# pntAa, NAD(P) transhydrogenase subunit alpha part 1 in Mycobacterium tuberculosis

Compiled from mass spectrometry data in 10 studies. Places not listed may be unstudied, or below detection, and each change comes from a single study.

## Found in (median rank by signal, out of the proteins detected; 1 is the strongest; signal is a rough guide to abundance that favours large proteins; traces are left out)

* cultured cells	#290 of 2000 (9 studies, middle half 200 to 390)

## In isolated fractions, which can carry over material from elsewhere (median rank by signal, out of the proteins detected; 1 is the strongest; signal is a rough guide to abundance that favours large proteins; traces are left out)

* cultured cells, culture medium	#150 of 730 (1 study)

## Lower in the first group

* acid stress pH 4.5 vs pH 6.5 [culture filtrate of Mycobacterium tuberculosis clinical isolate S169 cultures]: 2.4x (n=3)